Title: Proteins co-purifying with tagged CsrA in enteropathogenic Escherichia coli E2348/69

CsrA is a small RNA-binding protein that controls the translation and stability of many bacterial mRNAs, including those of virulence genes such as the type III secretion system. Its activity is counteracted by regulatory small RNAs such as CsrB that sequester it. Here, CsrA carrying a GFP and FLAG tag was captured from enteropathogenic E. coli with anti-FLAG beads. The capture was compared with identical pull-downs from untagged wild-type cells, which reveal background binding.

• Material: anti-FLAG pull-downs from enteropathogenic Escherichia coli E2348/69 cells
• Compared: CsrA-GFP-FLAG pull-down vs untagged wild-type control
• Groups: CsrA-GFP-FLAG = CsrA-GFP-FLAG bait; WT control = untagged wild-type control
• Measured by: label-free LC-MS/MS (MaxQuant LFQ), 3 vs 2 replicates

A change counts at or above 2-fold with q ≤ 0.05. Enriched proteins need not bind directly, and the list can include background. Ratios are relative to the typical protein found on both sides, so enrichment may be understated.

Of 9 proteins compared, 3 were enriched.

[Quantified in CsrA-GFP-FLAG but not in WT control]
• CsrA-GFP-FLAG: 3/3 replicates
• pnp – Polyribonucleotide nucleotidyltransferase: 3/3 replicates
• rplB – Large ribosomal subunit protein uL2: 3/3 replicates

Besides the tagged CsrA itself, polyribonucleotide nucleotidyltransferase (PNPase), an exoribonuclease that is part of the RNA degradosome, was detected only with the tagged bait. The ribosomal protein uL2 was also detected only with the bait. Because CsrA binds RNA, co-purifying proteins may be bridged by shared RNA rather than bound directly.